Title: Trypanosoma cruzi TCDM_07968 Calcium motive P-type ATPase [V5BHZ2]

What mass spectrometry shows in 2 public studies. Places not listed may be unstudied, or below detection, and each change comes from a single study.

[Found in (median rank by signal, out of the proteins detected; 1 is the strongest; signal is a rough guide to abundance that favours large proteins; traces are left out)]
* cultured cells (Trypanosoma cruzi with Rattus norvegicus) — rank 320 of 3100 (1 study)
* cultured cells — rank 1200 of 3400 (2 studies, 1000 to 1300)

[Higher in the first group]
* metacyclic trypomastigotes vs epimastigotes — Trypanosoma cruzi Sylvio X10 metacyclic trypomastigotes purified from culture vs Trypanosoma cruzi Sylvio X10 epimastigotes from axenic culture — 2.1-fold (n=4)
* amastigotes vs epimastigotes — Trypanosoma cruzi Sylvio X10 amastigotes purified from infected H9-C2 cardiomyocyte cultures vs Trypanosoma cruzi Sylvio X10 epimastigotes from axenic culture — 3.4-fold (n=4)
* cell-derived trypomastigotes vs epimastigotes — Trypanosoma cruzi Sylvio X10 cell culture-derived trypomastigotes from infected H9-C2 cardiomyocyte cultures vs Trypanosoma cruzi Sylvio X10 epimastigotes from axenic culture — 2.3-fold (n=4)